Mus musculus Ninj1 Ninjurin-1

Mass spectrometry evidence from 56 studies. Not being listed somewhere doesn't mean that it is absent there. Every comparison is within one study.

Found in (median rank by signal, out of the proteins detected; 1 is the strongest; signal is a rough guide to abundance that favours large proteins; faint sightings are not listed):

- peritoneal macrophages: no. 960 of 6800 (1 study)
- preosteoclasts: no. 1400 of 5600 (1 study)
- liver-recruited macrophages: no. 1700 of 4600 (1 study)
- spinal cord macrophages: no. 2400 of 8400 (1 study)
- hematopoietic progenitor cells: no. 2200 of 6600 (1 study)
- osteoclasts: no. 2000 of 3400 (1 study)
- lung neutrophils: no. 2300 of 4200 (1 study)
- late 1-cell embryo: no. 2600 of 5200 (2 studies, 2100 to 3100)
- MII oocytes: no. 2300 of 4200 (2 studies, 1900 to 2800)
- Hoxb8-derived macrophages: no. 2400 of 4300 (1 study)
- late 2-cell embryo: no. 2700 of 5200 (2 studies, 2400 to 3000)
- IMG microglial cells: no. 3400 of 7700 (2 studies, 2700 to 4000)
- cardiomyocytes: no. 3000 of 5500 (1 study)
- liver: no. 3200 of 5700 (19 studies, middle half 2600 to 4000)
- blood myeloid cells: no. 3400 of 6000 (1 study)
- kidney: no. 3700 of 6700 (5 studies, 3000 to 6700)
- bone marrow-derived macrophages: no. 4000 of 6500 (3 studies, 3800 to 4300)
- lung fibroblasts: no. 4500 of 7100 (1 study)
- spleen: no. 5100 of 8200 (2 studies, 4700 to 5600)
- gonadal white adipocytes: no. 5000 of 7600 (1 study)
- pancreas: no. 5400 of 7900 (1 study)
- hippocampus: no. 5600 of 8400 (1 study)
- primary neurons: no. 6100 of 9200 (1 study)
- glomeruli: no. 6500 of 9700 (1 study)

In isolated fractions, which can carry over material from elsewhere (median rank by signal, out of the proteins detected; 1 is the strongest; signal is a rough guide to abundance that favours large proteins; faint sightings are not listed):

- liver, membranes: no. 200 of 1600 (1 study)

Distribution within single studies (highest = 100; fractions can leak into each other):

- late 1-cell embryo 100, late 2-cell embryo 83, 4-cell embryo 65, MII oocytes 56, down to blastocyst 19

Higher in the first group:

- medium conditioned for 24 h by gonadal white adipose tissue adipocytes from high-fat-diet-fed mice; medium from Atg7 knockout adipocytes vs medium from wild type adipocytes, both on high-fat diet: 1.7× (n=4)
- immortalized adult-derived mouse microglial (IMG) cells; LPS (24 h) vs untreated, in wild type cells: 1.7× (n=3)
- J774.2 mouse macrophage cells; Mycobacterium tuberculosis infection (MOI 5, 24 h) vs uninfected: 2.1× (n=3)
- liver of BALB/c nude mice; SEKI melanoma xenograft cachexia vs tumour-free controls, males: 1.3× (n=2)
- cytoplasmic fraction of livers from 3-month-old C57BL/6 mice; p62 T352A knock-in vs p62 wild type, both with hepatocyte Atg7 knockout: 5.3×
- mouse macrophages in culture; Neisseria OMVs (50 µg/mL, 24 h) vs PBS: 3.1× (n=3)
- macrophages differentiated in culture from mouse Hoxb8 progenitors with M-CSF; LPS (100 ng/ml, 24 h) vs untrained: 3.5× (n=4)
- macrophages differentiated in culture from mouse Hoxb8 progenitors with M-CSF; poly(I:C) (10 µg/ml, 24 h) vs untrained: 3.2× (n=4)
- mouse embryonic fibroblast (MEF) cells; osmotic stress (sucrose 450 mosm/L, 24 h) vs control medium, both Bpgm knockdown: 2.7× (n=5)

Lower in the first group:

- 20,000×g organelle pellet of bone marrow-derived macrophages from mice; Spg11 knockout vs wild type, both after LPS priming and intracellular LPS: 1.6× (n=4)
- Ly6C-high CD11b-low monocytes (homeostatic osteoclast precursors) sorted from bone marrow of mice; chronic inflammation vs control, in CD11b-low precursors: 1.8× (n=4)
- decellularized extracellular matrix of colon from mice; DSS colitis day 80 vs healthy: quantified only in healthy (n=5)
- hippocampus of 10-week-old male mice; CMTR1 conditional knockout (Emx1-Cre) vs wild type: 1.3× (n=4)
- immortalized mouse macrophages (wild type); LPS (6 h) vs untreated: 2.4× (n=3)
- immortalized mouse macrophages with CRISPR MARCKS knockout; LPS (24 h) vs untreated, in MARCKS knockout cells: 1.8× (n=3)
- livers of adult female mice after 24 h fasting; hepatocyte Tsc1 knockout with RagA GTP vs wild type: 2.5× (n=4)
- liver of mice; advanced NASH (fibrotic) vs normal: 1.8× (n=8)
- cytoplasmic fraction of livers from 3-month-old C57BL/6 mice; hepatocyte-specific Atg7 knockout vs control: 4.2×